**Rattus norvegicus Tor1aip1 (Torsin-1A-interacting protein 1)**

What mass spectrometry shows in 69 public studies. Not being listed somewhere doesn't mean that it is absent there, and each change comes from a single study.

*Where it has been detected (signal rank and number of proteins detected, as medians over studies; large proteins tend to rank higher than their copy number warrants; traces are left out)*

* NR8383 macrophages [no. 320 of 1300 (1 study)]
* NR8383 cells [no. 550 of 3700 (2 studies, 410 to 700)]
* Sertoli cells [no. 660 of 4400 (1 study)]
* R28 cells [no. 650 of 4200 (1 study)]
* astrocytes [no. 680 of 3700 (1 study)]
* spleen [no. 580 of 2600 (1 study)]
* frontal cortex [no. 1000 of 4800 (1 study)]
* neurointermediate lobe of pituitary [no. 1300 of 7400 (2 studies, 1000 to 1500)]
* RCS cells [no. 880 of 3400 (1 study)]
* C6 cells [no. 570 of 1300 (1 study)]
* prostate [no. 990 of 3900 (1 study)]
* spermatids [no. 1000 of 4200 (1 study)]
* thymus [no. 1000 of 3800 (1 study)]
* cultured neuronal cells [no. 1300 of 6300 (1 study)]
* lung [no. 1200 of 5100 (3 studies, 1000 to 2200)]
* bone marrow mesenchymal stromal cells [no. 1500 of 7300 (1 study)]
* biotube graft [no. 730 of 1600 (1 study)]
* cardiomyocytes [no. 1200 of 4000 (3 studies, 970 to 1500)]
* INS-1 cells [no. 1400 of 5000 (1 study)]
* cardiac fibroblasts [no. 1000 of 2800 (1 study)]
* glomerulus [no. 1700 of 6200 (1 study)]
* INS-1E cells [no. 2200 of 10000 (1 study)]
* kidney [no. 1600 of 5100 (5 studies, 1300 to 2900)]
* heart primordium [no. 2000 of 7200 (1 study)]
* cardiomyocyte-neuron co-culture [no. 1200 of 2500 (1 study)]
* heart [no. 1600 of 4200 (7 studies, 910 to 2800)]
* kidney tubules [no. 1900 of 5900 (1 study)]
* right atrium [no. 1900 of 5700 (1 study)]
* spermatocytes [no. 1700 of 4300 (1 study)]
* primitive heart tube [no. 2200 of 7100 (1 study)]
* left atrium [no. 2000 of 5600 (1 study)]
* submandibular gland [no. 1800 of 4700 (1 study)]
* atrial cardiomyocytes [no. 1800 of 4400 (1 study)]
* testis [no. 1600 of 3000 (4 studies, 1200 to 2400)]
* heart ventricle [no. 1400 of 2100 (1 study)]
* cortical neurons [no. 2100 of 4700 (1 study)]
* cochlea [no. 1400 of 2000 (1 study)]
* right ventricle [no. 2300 of 5300 (1 study)]
* lateral septum [no. 1900 of 3800 (1 study)]
* liver [no. 1900 of 3500 (10 studies, middle half 1400 to 2000)]
* left ventricle [no. 2400 of 5400 (1 study)]
* heart left ventricle [no. 2000 of 3400 (3 studies, 1900 to 2300)]
* brain [no. 2800 of 6100 (2 studies, 2400 to 3200)]
* PC12 cells [no. 2200 of 3600 (1 study)]
* trigeminal ganglion [no. 2600 of 4800 (1 study)]
* oligodendrocyte precursor cells [no. 2300 of 3400 (1 study)]
* skeletal muscle [no. 2300 of 3400 (1 study)]
* hippocampus [no. 3700 of 8000 (3 studies, 3500 to 3900)]
* medial prefrontal cortex [no. 3000 of 4500 (1 study)]
* cerebellum molecular layer [no. 3400 of 5100 (1 study)]
* spinal cord [no. 4100 of 6200 (3 studies, 880 to 4200)]

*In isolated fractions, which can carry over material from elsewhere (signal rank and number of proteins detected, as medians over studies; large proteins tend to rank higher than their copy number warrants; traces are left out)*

* L6 myoblasts, membranes [no. 230 of 6200 (1 study)]
* spermatids, manchette [no. 150 of 1700 (1 study)]
* cardiomyocytes, membranes and myofilaments [no. 160 of 1500 (1 study)]
* INS-1E cells, membranes [no. 1100 of 9300 (1 study)]
* INS-1E cells, nucleus [no. 1200 of 9300 (1 study)]

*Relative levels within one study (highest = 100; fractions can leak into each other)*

* spleen 100, lung 44, testis 40, kidney 33, down to brain 11
* fractions of INS-1E cells: nucleus 100, membranes 72, whole 31

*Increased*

* MCAO with 14 days reperfusion vs sham, in right cerebral cortex of adult rats: 1.8-fold (n=4)
* Tbx18 transduction vs GFP transduction, in neonatal rat ventricular myocytes in culture: 1.3-fold (n=5)

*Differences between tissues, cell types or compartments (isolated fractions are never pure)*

* cardiac fibroblasts vs cardiomyocytes, in Rattus norvegicus: 1.8-fold higher (n=3)
* membrane fraction vs total lysate, in Rattus norvegicus INS-1E cells: 1.9-fold higher (n=3)
* nucleus vs total lysate, in Rattus norvegicus INS-1E cells: 3-fold higher (n=3)
* liver vs brain, in Rattus norvegicus: 2.9-fold higher (n=8, technical repeats)
* testis vs liver, both fresh frozen, in Rattus norvegicus: 2-fold higher (n=4)

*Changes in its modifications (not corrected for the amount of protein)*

* S134 phosphorylation (Q5PQX1): thapsigargin vs untreated, in differentiated rat L6 myotubes: 1.6-fold higher (n=4)
* S231 phosphorylation (Q5PQX1): aripiprazole vs untreated, in differentiated rat L6 myotubes: 3.3-fold lower (n=4)
* S231 phosphorylation (Q5PQX1): hyperosmotic stress vs untreated, in differentiated rat L6 myotubes: 7.1-fold lower (n=3)
* S316 phosphorylation (Q5PQX1): hyperosmotic stress vs untreated, in differentiated rat L6 myotubes: 2.4-fold higher (n=3)